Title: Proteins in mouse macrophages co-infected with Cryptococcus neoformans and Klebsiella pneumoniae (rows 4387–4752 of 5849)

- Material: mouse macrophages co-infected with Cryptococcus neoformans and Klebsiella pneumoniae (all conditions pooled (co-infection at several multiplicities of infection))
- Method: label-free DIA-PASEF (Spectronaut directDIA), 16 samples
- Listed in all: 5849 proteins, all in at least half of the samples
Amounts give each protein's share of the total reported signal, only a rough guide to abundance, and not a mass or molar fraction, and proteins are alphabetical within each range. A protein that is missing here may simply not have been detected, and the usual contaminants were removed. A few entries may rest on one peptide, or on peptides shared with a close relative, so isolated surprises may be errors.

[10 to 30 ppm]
- Acetyl-coenzyme A synthetase, cytoplasmic (Acss2)
- Akirin-2 (Akirin2)
- RAC-beta serine/threonine-protein kinase (Akt2)
- Alpha-methylacyl-CoA racemase (Amacr)
- Activating molecule in BECN1-regulated autophagy protein 1 (Ambra1)
- Anaphase-promoting complex subunit 5 (Anapc5)
- AP-2 complex subunit sigma (Ap2s1)
- Brefeldin A-inhibited guanine nucleotide-exchange protein 3 (Arfgef3)
- ADP-ribosylation factor-related protein 1 (Arfrp1)
- ADP-ribosylation factor-like protein 6 (Arl6)
- Armadillo repeat-containing protein 8 (Armc8)
- Brain acid soluble protein 1 (Basp1)
- Serine/threonine-protein kinase B-raf (Braf)
- E3 ubiquitin-protein ligase CBL-B (Cblb)
- CD109 antigen (Cd109)
- CDK5 regulatory subunit-associated protein 2 (Cdk5rap2)
- Cyclin-dependent kinase 7 (Cdk7)
- Protein CDV3 (Cdv3)
- Rab proteins geranylgeranyltransferase component A 1 (Chm)
- Charged multivesicular body protein 2b (Chmp2b)
- Protein capicua homolog (Cic)
- Citron Rho-interacting kinase (Cit)
- Expressed protein (CNA01260) from Cryptococcus neoformans
- Heat shock protein, putative (CNA02830) from Cryptococcus neoformans
- Cytochrome c oxidase assembly factor 3 (CNA04520) from Cryptococcus neoformans
- 2-oxoglutarate reductase (CNA07520) from Cryptococcus neoformans
- 60s ribosomal protein l27, putative (CNA07570) from Cryptococcus neoformans
- Uncharacterized protein (CNB05500) from Cryptococcus neoformans
- Ribosomal protein, putative (CNC00350) from Cryptococcus neoformans
- Expressed protein (CNC06880) from Cryptococcus neoformans
- Triosephosphate isomerase (CNE05000) from Cryptococcus neoformans
- Acetyl-CoA carboxylase, putative (CNF02180) from Cryptococcus neoformans
- Spermidine synthase, putative (CNG01150) from Cryptococcus neoformans
- Superoxide dismutase (CNI01590) from Cryptococcus neoformans
- Nucleoside diphosphate kinase (CNJ00180) from Cryptococcus neoformans
- Expressed protein (CNL05510) from Cryptococcus neoformans
- COMM domain-containing protein 8 (Commd8)
- Cytochrome c oxidase copper chaperone (Cox17)
- Cytochrome c oxidase assembly protein COX20, mitochondrial (Cox20)
- Complement component receptor 1-like protein (Cr1l)
- mRNA-decapping enzyme 1B (Dcp1b)
- ATP-dependent RNA helicase DDX50 (Ddx50)
- Disks large-associated protein 4 (Dlgap4)
- Distal membrane-arm assembly complex protein 2 (Dmac2)
- Protein kintoun (Dnaaf2)
- Cytoplasmic dynein 2 intermediate chain 2 (Dync2i2)
- Endonuclease/exonuclease/phosphatase family domain-containing protein 1 (Eepd1)
- Histone-lysine N-methyltransferase EHMT1 (Ehmt1)
- Eukaryotic translation initiation factor 4E transporter (Eif4enif1)
- Elongator complex protein 4 (Elp4)
- EMILIN-2 (Emilin2)
- Ectonucleoside triphosphate diphosphohydrolase 1 (Entpd1)
- E1A-binding protein p400 (Ep400)
- Ergosterol biosynthetic protein 28 homolog (Erg28)
- Exocyst complex component 6B (Exoc6b)
- F-box/LRR-repeat protein 6 (Fbxl6)
- Protein fem-1 homolog B (Fem1b)
- Protein FRA10AC1 homolog (Fra10ac1)
- FXYD domain-containing ion transport regulator 5 (Fxyd5)
- Glutamyl-tRNA(Gln) amidotransferase subunit C, mitochondrial (Gatc)
- PDZ domain-containing protein GIPC1 (Gipc1)
- Glomulin (Glmn)
- Glutaredoxin-2, mitochondrial (Glrx2)
- Glutamine synthetase (Glul)
- GPALPP motifs-containing protein 1 (Gpalpp1)
- GPN-loop GTPase 3 (Gpn3)
- HAUS augmin-like complex subunit 4 (Haus4)
- Histone deacetylase 3 (Hdac3)
- NF-kappa-B essential modulator (Ikbkg)
- Inositol polyphosphate-4-phosphatase type I A (Inpp4a)
- Integrator complex subunit 6-like (Ints6l)
- Interferon-stimulated 20 kDa exonuclease-like 2 (Isg20l2)
- Integrin alpha-V (Itgav)
- Protein jagunal homolog 1 (Jagn1)
- Inward rectifier potassium channel 2 (Kcnj2)
- Kinesin-like protein KIF21B (Kif21b)
- Kinesin-like protein KIF3A (Kif3a)
- EKC/KEOPS complex subunit Lage3 (Lage3)
- Linker for activation of T-cells family member 2 (Lat2)
- Mitogen-activated protein kinase 9 (Mapk9)
- Mediator of RNA polymerase II transcription subunit 15 (Med15)
- Matrix metalloproteinase-9 (Mmp9)
- ATPase MORC2A (Morc2a)
- Mitochondrial pyruvate carrier 2 (Mpc2)
- Metallothionein-1 (Mt1)
- Mitochondrial carrier homolog 1 (Mtch1)
- Nuclear autoantigenic sperm protein (Nasp)
- Nuclear receptor corepressor 1 (Ncor1)
- Nuclear receptor corepressor 2 (Ncor2)
- Serine/threonine-protein kinase Nek6 (Nek6)
- E3 SUMO-protein ligase NSE2 (Nsmce2)
- tRNA (cytosine(72)-C(5))-methyltransferase NSUN6 (Nsun6)
- Protein odr-4 homolog (Odr4)
- Oxysterol-binding protein-related protein 2 (Osbpl2)
- PAX-interacting protein 1 (Paxip1)
- PDZ and LIM domain protein 2 (Pdlim2)
- Peroxisomal ATPase PEX6 (Pex6)
- 6-phosphofructo-2-kinase/fructose-2,6-bisphosphatase 2 (Pfkfb2)
- CDP-diacylglycerol--glycerol-3-phosphate 3-phosphatidyltransferase, mitochondrial (Pgs1)
- E3 SUMO-protein ligase PIAS4 (Pias4)
- Phosphatidylinositol 3-kinase regulatory subunit beta (Pik3r2)
- PIN2/TERF1-interacting telomerase inhibitor 1 (Pinx1)
- Urokinase-type plasminogen activator (Plau)
- DNA polymerase epsilon catalytic subunit A (Pole)
- DNA-directed RNA polymerase II subunit RPB9 (Polr2i)
- Ribonuclease P protein subunit p29 (Pop4)
- Neurabin-2 (Ppp1r9b)
- Proline and serine-rich protein 1 (Proser1)
- 26S proteasome non-ATPase regulatory subunit 10 (Psmd10)
- Proteasome inhibitor PI31 subunit (Psmf1)
- Protein tyrosine phosphatase type IVA 1 (Ptp4a1)
- Receptor-type tyrosine-protein phosphatase eta (Ptprj)
- Apoptosis-associated speck-like protein containing a CARD (Pycard)
- Reticulocalbin-1 (Rcn1)
- Reticulocalbin-2 (Rcn2)
- RalBP1-associated Eps domain-containing protein 2 (Reps2)
- E3 ubiquitin-protein ligase RING1 (Ring1)
- Serine/threonine-protein kinase RIO2 (Riok2)
- Ribonuclease H2 subunit C (Rnaseh2c)
- Small ribosomal subunit protein bS18 (rpsR) from Klebsiella pneumoniae
- Protein SAAL1 (Saal1)
- Secretory carrier-associated membrane protein 2 (Scamp2)
- SCY1-like protein 2 (Scyl2)
- Protein transport protein Sec61 subunit gamma (Sec61g)
- Sideroflexin-2 (Sfxn2)
- Apoptosis regulatory protein Siva (Siva1)
- Monocarboxylate transporter 10 (Slc16a10)
- Solute carrier family 25 member 33 (Slc25a33/Slc25a36)
- Proton-coupled zinc antiporter SLC30A5 (Slc30a5)
- Solute carrier organic anion transporter family member 4A1 (Slco4a1)
- Small integral membrane protein 20 (Smim20)
- 13 kDa ribonucleoprotein-associated protein (SNU13) from Cryptococcus neoformans
- Nuclear autoantigen Sp-100 (Sp100)
- Spartin (Spart)
- S1 RNA-binding domain-containing protein 1 (Srbd1)
- Signal transducer and activator of transcription 5B (Stat5b)
- Stromal interaction molecule 1 (Stim1)
- Serine/threonine-protein kinase 38-like (Stk38l)
- Transcription initiation factor TFIID subunit 5 (Taf5)
- Transmembrane anterior posterior transformation protein 1 (Tapt1)
- TBC1 domain family member 10B (Tbc1d10b)
- TBC1 domain family member 24 (Tbc1d24)
- TBC1 domain family member 9B (Tbc1d9b)
- Testin (Tes)
- TRAF-interacting protein with FHA domain-containing protein A (Tifa)
- Mitochondrial import inner membrane translocase subunit TIM8 (TIM8) from Cryptococcus neoformans
- Transmembrane channel-like protein 5 (Tmc5)
- Activating signal cointegrator 1 (Trip4)
- Hamartin (Tsc1)
- TSC22 domain family protein 4 (Tsc22d4)
- tRNA-splicing endonuclease subunit Sen54 (Tsen54)
- Gamma-taxilin (Txlng)
- S-adenosyl-L-methionine-dependent tRNA 4-demethylwyosine synthase TYW1 (Tyw1)
- E3 ubiquitin-protein ligase UBR1 (Ubr1)
- Nucleolar pre-ribosomal-associated protein 1 (Urb1)
- Protein UXT (Uxt)
- Spermatogenesis-defective protein 39 homolog (Vipas39)
- Vacuolar ATPase assembly protein VMA12 (Vma12)
- Serine/threonine-protein kinase VRK3 (Vrk3)
- Vacuolar protein sorting-associated protein VTA1 homolog (Vta1)
- WW domain-containing adapter protein with coiled-coil (Wac)
- pre-mRNA 3' end processing protein WDR33 (Wdr33)

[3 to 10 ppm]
- Disintegrin and metalloproteinase domain-containing protein 9 (Adam9)
- tRNA-specific adenosine deaminase 1 (Adat1)
- ADP-ribosylhydrolase ARH3 (Adprs)
- Afadin (Afdn)
- AFG1-like ATPase (Afg1l)
- Adenylate kinase 4, mitochondrial (Ak4)
- RNA demethylase ALKBH5 (Alkbh5)
- Anoctamin-10 (Ano10)
- Amyloid beta precursor protein binding family B member 2 (Apbb2)
- Arfaptin-2 (Arfip2)
- Rho GTPase-activating protein 18 (Arhgap18)
- AT-rich interactive domain-containing protein 1B (Arid1b)
- Tether containing UBX domain for GLUT4 (Aspscr1)
- Late secretory pathway protein AVL9 homolog (Avl9)
- B-cell receptor-associated protein 29 (Bcap29)
- BRD4-interacting chromatin-remodeling complex-associated protein (Bicra)
- Biogenesis of lysosome-related organelles complex 1 subunit 3 (Bloc1s3)
- Mitotic checkpoint serine/threonine-protein kinase BUB1 beta (Bub1b)
- Core-binding factor subunit beta (Cbfb)
- C-C motif chemokine 9 (Ccl9)
- Cyclin-K (Ccnk)
- Cyclin-Y (Ccny)
- Cell surface glycoprotein CD200 receptor 5 (Cd200r5/Cd200r1)
- Cell division cycle-associated protein 3 (Cdca3)
- Cyclin-dependent kinase inhibitor 1 (Cdkn1a)
- Centromere protein T (Cenpt)
- Centrosomal protein of 131 kDa (Cep131)
- Ceramide synthase 5 (Cers5)
- Chromodomain-helicase-DNA-binding protein 8 (Chd8)
- Fructose-1,6-bisphosphatase (CNA00470) from Cryptococcus neoformans
- Aerobic respiration-related protein, putative (CNA02670) from Cryptococcus neoformans
- Expressed protein (CNA05160) from Cryptococcus neoformans
- DUF6987 domain-containing protein (CNA08250) from Cryptococcus neoformans
- NADH-ubiquinone oxidoreductase 78 kDa subunit, mitochondrial (CNB01310) from Cryptococcus neoformans
- Large ribosomal subunit protein uL11m (CNB01910) from Cryptococcus neoformans
- Structural constituent of ribosome, putative (CNB02420) from Cryptococcus neoformans
- Uncharacterized protein (CNB03630) from Cryptococcus neoformans
- Chaperone regulator, putative (CNB04310) from Cryptococcus neoformans
- Cytoplasm protein, putative (CNB04350) from Cryptococcus neoformans
- RRM domain-containing protein (CNC04590) from Cryptococcus neoformans
- nitric oxide dioxygenase (CNC07160) from Cryptococcus neoformans
- Adenosylhomocysteinase (CND00240) from Cryptococcus neoformans
- Uncharacterized protein (CND01820) from Cryptococcus neoformans
- 40S ribosomal protein S28 (CND06280) from Cryptococcus neoformans
- Ketol-acid reductoisomerase, mitochondrial (CNF02480) from Cryptococcus neoformans
- RNA helicase (CNF04330) from Cryptococcus neoformans
- Allergen, putative (CNF04420) from Cryptococcus neoformans
- UDP-glucuronic acid decarboxylase 1 (CNG02560) from Cryptococcus neoformans
- Uncharacterized protein (CNG04230) from Cryptococcus neoformans
- 40s ribosomal protein s23, putative (CNG04360) from Cryptococcus neoformans
- Phosphomannomutase (CNH00170) from Cryptococcus neoformans
- rRNA 2'-O-methyltransferase fibrillarin (CNK00110) from Cryptococcus neoformans
- Wos2 protein (p21), putative (CNK01080) from Cryptococcus neoformans
- T-complex protein 1 subunit gamma (CNK01960) from Cryptococcus neoformans
- Ornithine aminotransferase (CNL04880) from Cryptococcus neoformans
- Catalase (CNL06340) from Cryptococcus neoformans
- Aspartate aminotransferase (CNM00950) from Cryptococcus neoformans
- Conserved oligomeric Golgi complex subunit 3 (Cog3)
- Adapter molecule crk (Crk)
- Pre-mRNA-splicing factor CWC22 homolog (Cwc22)
- Cytochrome b-245 chaperone 1 (Cybc1)
- Dynactin subunit 5 (Dctn5)
- Microprocessor complex subunit DGCR8 (Dgcr8)
- Dehydrogenase/reductase SDR family member 13 (Dhrs13)
- Kinetochore-associated protein DSN1 homolog (Dsn1)
- Dual specificity protein phosphatase 12 (Dusp12)
- Eukaryotic translation initiation factor 4E-binding protein 1 (Eif4ebp1)
- 3'-5' exoribonuclease 1 (Eri1)
- ERI1 exoribonuclease 3 (Eri3)
- Nuclease EXOG, mitochondrial (Exog)
- Serine protease FAM111A (Fam111a)
- Protein FAM168A (Fam168a)
- F-box only protein 4 (Fbxo4)
- FYVE, RhoGEF and PH domain-containing protein 2 (Fgd2)
- Folliculin (Flcn)
- Protein FMC1 homolog (Fmc1)
- FK506-binding protein 4 (FPR4) from Cryptococcus neoformans
- Plasma alpha-L-fucosidase (Fuca2)
- GTP cyclohydrolase 1 feedback regulatory protein (Gchfr)
- Glucose-induced degradation protein 4 homolog (Gid4)
- DNA replication complex GINS protein PSF1 (Gins1)
- Glycosyltransferase 8 domain-containing protein 1 (Glt8d1)
- Guanine nucleotide-binding protein subunit alpha-11 (Gna11)
- Dihydroxyacetone phosphate acyltransferase (Gnpat)
- Golgi phosphoprotein 3-like (Golph3l)
- GPN-loop GTPase 1 (Gpn1)
- Co-chaperonin GroES (groES) from Klebsiella pneumoniae
- 3'-5' exoribonuclease HELZ2 (Helz2)
- Protein HIRA (Hira)
- Hydroxysteroid dehydrogenase-like protein 2 (Hsdl2)
- Heat shock 70 kDa protein 13 (Hspa13)
- Insulin-like growth factor 1 (Igf1)
- Inhibitor of nuclear factor kappa-B kinase subunit epsilon (Ikbke)
- Integrator complex subunit 14 (Ints14)
- Integrator complex subunit 4 (Ints4)
- Interleukin-1 receptor-associated kinase 4 (Irak4)
- Immunity-related GTPase family M protein 1 (Irgm1)
- Iron-sulfur cluster assembly 2 homolog, mitochondrial (Isca2)
- E3 ubiquitin-protein ligase Jade-2 (Jade2)
- Transcription factor Jun (Jun)
- Transcription factor JunD (Jund)
- Histone acetyltransferase KAT8 (Kat8)
- Katanin p60 ATPase-containing subunit A1 (Katna1)
- BTB/POZ domain-containing protein KCTD5 (Kctd5)
- KIF-binding protein (Kifbp)
- Transcription factor MafK (Mafk)
- Mitogen-activated protein kinase kinase kinase 1 (Map3k1)
- Mediator of RNA polymerase II transcription subunit 14 (Med14)
- Alpha-1,6-mannosyl-glycoprotein 2-beta-N-acetylglucosaminyltransferase (Mgat2)
- Myeloid leukemia factor 2 (Mlf2)
- MORF4 family-associated protein 1 (Mrfap1)
- Large ribosomal subunit protein bL35m (Mrpl35)
- Large ribosomal subunit protein mL42 (Mrpl42)
- Transcription termination factor 4, mitochondrial (Mterf4)
- Serine/threonine-protein kinase mTOR (Mtor)
- Peptide chain release factor 1-like, mitochondrial (Mtrf1l)
- ATP-dependent (S)-NAD(P)H-hydrate dehydratase (Naxd)
- NADH dehydrogenase [ubiquinone] 1 beta subcomplex subunit 11, mitochondrial (Ndufb11)
- Negative elongation factor D (Nelfcd)
- Transcriptional repressor NF-X1 (Nfx1)
- Nostrin (Nostrin)
- Protein NPAT (Npat)
- Ribosyldihydronicotinamide dehydrogenase [quinone] (Nqo2)
- Glucocorticoid receptor (Nr3c1)
- Nuclear receptor subfamily 4 group A member 1 (Nr4a1)
- Kinetochore protein Nuf2 (Nuf2)
- Outer membrane protein A (ompA) from Klebsiella pneumoniae
- Origin recognition complex subunit 4 (Orc4)
- Protein OS-9 (Os9)
- Pantothenate kinase 2, mitochondrial (Pank2)
- Poly(A) polymerase gamma (Papolg)
- Poly [ADP-ribose] polymerase 2 (Parp2)
- Retinal rod rhodopsin-sensitive cGMP 3',5'-cyclic phosphodiesterase subunit delta (Pde6d)
- Peroxisome biogenesis factor 10 (Pex10)
- Phosphatase and actin regulator 4 (Phactr4)
- Phosphorylase b kinase regulatory subunit alpha, liver isoform (Phka2)
- Phosphatidylinositol transfer protein alpha isoform (Pitpna)
- cAMP-dependent protein kinase inhibitor gamma (Pkig)
- Phosphomannomutase 1 (Pmm1)
- Patatin-like phospholipase domain-containing protein 7 (Pnpla7)
- Protein O-glucosyltransferase 3 (Poglut3)
- DNA polymerase delta subunit 2 (Pold2)
- DNA-directed RNA polymerase II subunit RPB4 (Polr2d)
- Ribonuclease P/MRP protein subunit POP5 (Pop5)
- Protein phosphatase 1 regulatory subunit 12C (Ppp1r12c)
- Receptor-type tyrosine-protein phosphatase epsilon (Ptpre)
- Uncharacterized protein KIAA0930 homolog (Q3UE31)
- Protein Njmu-R1 (Q9CYI0)
- Ras-related protein Rab-3A (Rab3a)
- Rab9 effector protein with kelch motifs (Rabepk)
- Ras-related protein Ral-A (Rala)
- Ran guanine nucleotide release factor (Rangrf)
- Required for excision 1-B domain-containing protein (Rex1bd)
- RAB7A-interacting MON1-CCZ1 complex subunit 1 (Rimoc1)
- Rho family-interacting cell polarization regulator 1 (Ripor1)
- E3 ubiquitin-protein ligase RNF25 (Rnf25)
- RNA-binding protein Ro60 (RO60)
- Replication protein A 32 kDa subunit (Rpa2)
- Large ribosomal subunit protein uL10 (rplJ) from Klebsiella pneumoniae
- Large ribosomal subunit protein bL17 (rplQ) from Klebsiella pneumoniae
- Small ribosomal subunit protein uS19 (Rps15)
- Arginine/serine-rich coiled-coil protein 2 (Rsrc2)
- SAM and SH3 domain-containing protein 1 (Sash1)
- Pigment epithelium-derived factor (Serpinf1)
- Probable helicase senataxin (Setx)
- Serine/threonine-protein kinase Sgk3 (Sgk3)
- SID1 transmembrane family member 2 (Sidt2)
- Equilibrative nucleoside transporter 1 (Slc29a1)
- CMP-sialic acid transporter (Slc35a1)
- Kinetochore protein Spc24 (Spc24)
- Msx2-interacting protein (Spen)
- StAR-related lipid transfer protein 5 (Stard5)
- Syntaxin-16 (Stx16)
- Syntaxin-8 (Stx8)
- STAGA complex 65 subunit gamma (Supt7l)
- Nesprin-3 (Syne3)
- Transforming acidic coiled-coil-containing protein 1 (Tacc1)
- Protein TASOR (Tasor)
- Transcription elongation factor, mitochondrial (Tefm)
- Transforming growth factor beta-1 proprotein (Tgfb1)
- THAP domain-containing protein 11 (Thap11)
- Complex I assembly factor TIMMDC1, mitochondrial (Timmdc1)
- Serine/threonine-protein kinase tousled-like 1 (Tlk1)
- Transmembrane protein 126A (Tmem126a)
- Transmembrane protein 131 (Tmem131)
- Transmembrane protein 192 (Tmem192)
- Transmembrane protein 201 (Tmem201)
- TATA element modulatory factor (Tmf1)
- Tropomodulin-1 (Tmod1)
- Tumor necrosis factor alpha-induced protein 2 (Tnfaip2)
- Tumor necrosis factor ligand superfamily member 9 (Tnfsf9)
- Thiopurine S-methyltransferase (Tpmt)
- Tetratricopeptide repeat protein 9C (Ttc9c)
- Tubulin beta-4A chain (Tubb4a)
- Thioredoxin reductase 2, mitochondrial (Txnrd2)
- tRNA wybutosine-synthesizing protein 5 (Tyw5)
- Ubiquitin-conjugating enzyme E2 Z (Ube2z)
- Uracil phosphoribosyltransferase homolog (Uprt)
- Ubiquitin carboxyl-terminal hydrolase 37 (Usp37)
- WD repeat-containing protein 44 (Wdr44)
- Exportin-4 (Xpo4)
- YLP motif-containing protein 1 (Ylpm1)
- Zinc finger protein 24 (Znf24)
- Zinc finger protein 462 (Znf462)